**Kynurenine (entries 1 to 234 of 469)**

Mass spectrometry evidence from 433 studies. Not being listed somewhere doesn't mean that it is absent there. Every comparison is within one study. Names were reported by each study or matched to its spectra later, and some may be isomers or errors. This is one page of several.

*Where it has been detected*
  blood plasma (Homo sapiens); 64 studies
  blood serum (Homo sapiens); 34 studies
  blood serum (Mus musculus); 31 studies
  blood plasma (Mus musculus); 22 studies
  liver (Mus musculus); 21 studies
  urine (Homo sapiens); 15 studies
  heart (Mus musculus); 9 studies
  lung (Mus musculus); 8 studies
  blood plasma (Rattus norvegicus); 7 studies
  K562 cells (Homo sapiens); 6 studies
  feces (Homo sapiens); 5 studies
  blood (Homo sapiens); 5 studies
  red blood cells (Homo sapiens); 5 studies
  cecal contents (Mus musculus); 5 studies
  kidney (Mus musculus); 5 studies
  liver (Rattus norvegicus); 5 studies
  liver (Homo sapiens); 4 studies
  cerebrospinal fluid (Homo sapiens); 4 studies
  left ventricle (Homo sapiens); 4 studies
  brain (Mus musculus); 4 studies
  feces (Mus musculus); 4 studies
  cultured cells (Saccharomyces cerevisiae); 4 studies
  MDA-MB-231 cells (Homo sapiens); 3 studies
  breast milk (Homo sapiens); 3 studies
  blood serum (Rattus norvegicus); 3 studies
  seawater (microbial community); 3 studies
  cultured cells (Bacillus subtilis); 2 studies
  uterine fluid (Bos taurus); 2 studies
  skeletal muscle (Bos taurus); 2 studies
  L1 larva (Caenorhabditis elegans); 2 studies
  blood serum (Canis lupus familiaris); 2 studies
  stomach cancer cell lines (Homo sapiens); 2 studies
  thyroid cancer cells (Homo sapiens); 2 studies
  urinary tract cancer cells (Homo sapiens); 2 studies
  A549 cells (Homo sapiens); 2 studies
  pancreas (Homo sapiens); 2 studies
  fibroblasts (Homo sapiens); 2 studies
  pluripotent stem cells (Homo sapiens); 2 studies
  induced neurons (Homo sapiens); 2 studies
  HT-1080 cells (Homo sapiens); 2 studies
  right ventricle (Homo sapiens); 2 studies
  HEK293T cells (Homo sapiens); 2 studies
  ileum (Mus musculus); 2 studies
  placenta (Mus musculus); 2 studies
  CD8+ T cells (Mus musculus); 2 studies
  quadriceps muscle (Mus musculus); 2 studies
  skeletal muscle (Mus musculus); 2 studies
  urine (Mus musculus); 2 studies
  spleen (Mus musculus); 2 studies
  cecum (Mus musculus); 2 studies
  retina (Mus musculus); 2 studies
  colon contents (Mus musculus); 2 studies
  bone marrow-derived macrophages (Mus musculus); 2 studies
  cerebrospinal fluid (Mus musculus); 2 studies
  gastrocnemius muscle (Mus musculus); 2 studies
  infected red blood cells (Plasmodium falciparum with Homo sapiens); 2 studies
  cultured cells (Pseudomonas aeruginosa); 2 studies
  hippocampus (Rattus norvegicus); 2 studies
  right ventricle (Rattus norvegicus); 2 studies
  feces (Acinonyx jubatus); 1 study
  eggs (Aedes albopictus); 1 study
  edible part (Allium cepa); 1 study
  edible part (Allium sativum); 1 study
  cultured cells (Alternaria tenuissima); 1 study
  whole animal (Aphaenogaster picea); 1 study
  whole body (Apis mellifera); 1 study
  gut (Apis mellifera); 1 study
  brain (Apis mellifera); 1 study
  cultured cells (Bacillus cereus); 1 study
  edible part (Beta vulgaris); 1 study
  silkworm (Bombyx mori); 1 study
  beef (Bos taurus); 1 study
  blood serum (Bos taurus); 1 study
  blood plasma (Bos taurus); 1 study
  root (Brassica napus with Plasmodiophora brassicae); 1 study
  whole animal (Caenorhabditis elegans); 1 study
  MDCK cells (Canis lupus familiaris); 1 study
  blood plasma (Canis lupus familiaris); 1 study
  blood plasma (Capra hircus); 1 study
  milk (Capra hircus); 1 study
  edible part (Capsicum annuum); 1 study
  hemolymph (Cherax tenuimanus); 1 study
  edible part (Cicer arietinum); 1 study
  plant tissue (Cucurbita moschata); 1 study
  embryo (Danio rerio); 1 study
  liver (Danio rerio); 1 study
  whole body (Drosophila melanogaster); 1 study
  whole body (Drosophila pseudoobscura); 1 study
  whole body (Drosophila sechellia); 1 study
  whole body (Drosophila simulans); 1 study
  blood plasma (Equus caballus); 1 study
  edible part (Fragaria x ananassa); 1 study
  plant tissue (Glycine max); 1 study
  edible part (Glycine max); 1 study
  plant tissue (Hemerocallis fulva); 1 study
  autonomic ganglia cancer cell lines (Homo sapiens); 1 study
  biliary tract cancer cell lines (Homo sapiens); 1 study
  bone cancer cell lines (Homo sapiens); 1 study
  breast cancer cell lines (Homo sapiens); 1 study
  central nervous system cancer cell lines (Homo sapiens); 1 study
  endometrium cancer cell lines (Homo sapiens); 1 study
  haematopoietic and lymphoid cancer cell lines (Homo sapiens); 1 study
  kidney cancer cell lines (Homo sapiens); 1 study
  large intestine cancer cell lines (Homo sapiens); 1 study
  liver cancer cell lines (Homo sapiens); 1 study
  lung cancer cell lines (Homo sapiens); 1 study
  esophagus cancer cell lines (Homo sapiens); 1 study
  ovary cancer cell lines (Homo sapiens); 1 study
  pancreas cancer cell lines (Homo sapiens); 1 study
  pleura cancer cell lines (Homo sapiens); 1 study
  prostate cancer cell lines (Homo sapiens); 1 study
  skin cancer cell lines (Homo sapiens); 1 study
  soft tissue cancer cell lines (Homo sapiens); 1 study
  upper aerodigestive tract cancer cell lines (Homo sapiens); 1 study
  bladder cancer cells (Homo sapiens); 1 study
  vaginal fluid (Homo sapiens); 1 study
  colon (Homo sapiens); 1 study
  milk (Homo sapiens); 1 study
  scalp (Homo sapiens); 1 study
  keratinocytes (Homo sapiens); 1 study
  melanoma cells (Homo sapiens); 1 study
  sputum (Homo sapiens); 1 study
  pancreatic cyst fluid (Homo sapiens); 1 study
  BeWo cells (Homo sapiens); 1 study
  prostate (Homo sapiens); 1 study
  muscle (Homo sapiens); 1 study
  HT-29 cells (Homo sapiens); 1 study
  neuroblastoma cell lines (Homo sapiens); 1 study
  osteosarcoma cell lines (Homo sapiens); 1 study
  ovarian cancer cell lines (Homo sapiens); 1 study
  pancreatic cancer cell lines (Homo sapiens); 1 study
  soft tissue sarcoma cells (Homo sapiens); 1 study
  upper aerodigestive cancer cells (Homo sapiens); 1 study
  saliva (Homo sapiens); 1 study
  blood serum (Homo sapiens with Plasmodium falciparum); 1 study
  platelets (Homo sapiens); 1 study
  8988T cells (Homo sapiens); 1 study
  xenograft tumor (Homo sapiens with Mus musculus); 1 study
  HOG cells (Homo sapiens); 1 study
  brain organoids (Homo sapiens); 1 study
  monocyte-derived macrophages (Homo sapiens); 1 study
  monocyte-derived macrophages (Homo sapiens with Leishmania donovani); 1 study
  neutrophils (Homo sapiens); 1 study
  fallopian tube epithelial cells (Homo sapiens); 1 study
  ovarian cancer cells (Homo sapiens); 1 study
  UOK262 cells (Homo sapiens); 1 study
  prostate tumor xenograft (Homo sapiens with Mus musculus); 1 study
  multiple myeloma cells (Homo sapiens); 1 study
  esophagus (Homo sapiens); 1 study
  KURAMOCHI cells (Homo sapiens); 1 study
  CD8 CAR-T cells (Homo sapiens); 1 study
  primary tumor (Homo sapiens); 1 study
  metastatic tumor (Homo sapiens); 1 study
  tear fluid (Homo sapiens); 1 study
  glioblastoma cells (Homo sapiens); 1 study
  skin-derived cells (Homo sapiens); 1 study
  U2OS cells (Homo sapiens); 1 study
  pulmonary artery smooth muscle cells (Homo sapiens); 1 study
  MDA-MB-453 cells (Homo sapiens); 1 study
  lymphoblastoid cells (Homo sapiens); 1 study
  HEK293 cells (Homo sapiens); 1 study
  lung tumor (Homo sapiens); 1 study
  T cells (Homo sapiens); 1 study
  MIA PaCa-2 cells (Homo sapiens); 1 study
  SEM cells (Homo sapiens); 1 study
  red blood cells (Homo sapiens with Babesia divergens); 1 study
  IMR-90 cells (Homo sapiens); 1 study
  clear cell renal cell carcinoma (Homo sapiens); 1 study
  kidney (Homo sapiens); 1 study
  right atrium (Homo sapiens); 1 study
  cerebral cortex (Homo sapiens); 1 study
  cerebellum (Homo sapiens); 1 study
  lymphoblastoid cell lines (Homo sapiens); 1 study
  neural progenitor cells (Homo sapiens); 1 study
  iPSC-derived forebrain neurons (Homo sapiens); 1 study
  iPSC-derived forebrain excitatory neurons (Homo sapiens); 1 study
  143B cells (Homo sapiens); 1 study
  143B cells (Homo sapiens with Saccharomyces cerevisiae); 1 study
  PC-3 cells (Homo sapiens); 1 study
  cultured cells (Lacticaseibacillus casei); 1 study
  edible part (Lactuca sativa); 1 study
  liver (Macaca fascicularis); 1 study
  blood serum (Macaca fascicularis); 1 study
  hepatic portal vein serum (Macaca fascicularis); 1 study
  blood plasma (Macaca mulatta); 1 study
  gut (Mesocricetus auratus); 1 study
  liver (Mesocricetus auratus); 1 study
  spleen (Mesocricetus auratus); 1 study
  esophagus (Mus musculus); 1 study
  jejunum (Mus musculus); 1 study
  maternal and fetal samples (Mus musculus); 1 study
  large intestine (Mus musculus); 1 study
  feces (Mus musculus with Escherichia coli); 1 study
  NIH-3T3 cells (Mus musculus); 1 study
  hypothalamus (Mus musculus); 1 study
  nucleus accumbens (Mus musculus); 1 study
  cecal contents (Mus musculus with Clostridioides difficile); 1 study
  tumor interstitial fluid (Mus musculus); 1 study
  blood (Mus musculus); 1 study
  kidney cortex (Mus musculus); 1 study
  soft tissue sarcoma (Mus musculus); 1 study
  blood serum (Mus musculus with Anaerostipes sp.); 1 study
  blood serum (Mus musculus with Citrobacter portucalensis); 1 study
  urine (Mus musculus with Citrobacter portucalensis); 1 study
  blood plasma (Mus musculus with Plasmodium chabaudi); 1 study
  CD4+ T cells (Mus musculus); 1 study
  red blood cells (Mus musculus); 1 study
  colon (Mus musculus); 1 study
  skeletal muscle (tibialis anterior) (Mus musculus); 1 study
  skeletal muscle (upper arm) (Mus musculus); 1 study
  4T1 cells (Mus musculus); 1 study
  cecum (Mus musculus with Escherichia coli); 1 study
  hematopoietic stem and progenitor cells (Mus musculus); 1 study
  intestinal epithelial cells (Mus musculus); 1 study
  Fh1fl/fl cells (Mus musculus); 1 study
  Fh1-/- cells (Mus musculus); 1 study
  kidney epithelial cells (Mus musculus); 1 study
  heart ventricle (Mus musculus); 1 study
  subcutaneous adipose tissue (Mus musculus); 1 study
  cerebral cortex (Mus musculus); 1 study
  mesenchymal stem cells (Mus musculus); 1 study
  hypothalamus neurons (Mus musculus); 1 study
  tumor-associated myeloid cells (Mus musculus); 1 study
  dorsal root ganglion (Mus musculus); 1 study
  cultured kidney cells (Mus musculus); 1 study
  fetal brain (Mus musculus); 1 study
  fetal heart (Mus musculus); 1 study
  fetal liver (Mus musculus); 1 study
  HY19636 cells (Mus musculus); 1 study
  MEL cells (Mus musculus); 1 study
  small intestine (Mus musculus); 1 study
  embryonic liver (Mus musculus); 1 study
  embryonic cerebrospinal fluid (Mus musculus); 1 study
  frontal cortex (Mus musculus); 1 study